# A0A287Q9B0 Uncharacterized protein in Hordeum vulgare

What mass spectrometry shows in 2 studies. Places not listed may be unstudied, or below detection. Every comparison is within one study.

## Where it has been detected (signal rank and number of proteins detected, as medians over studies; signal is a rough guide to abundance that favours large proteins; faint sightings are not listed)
root  #320 of 1900 (1 study)
root tip  #1800 of 3900 (1 study)

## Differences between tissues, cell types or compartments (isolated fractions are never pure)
Hordeum vulgare | shoot vs root, untreated | quantified only in root control (n=3)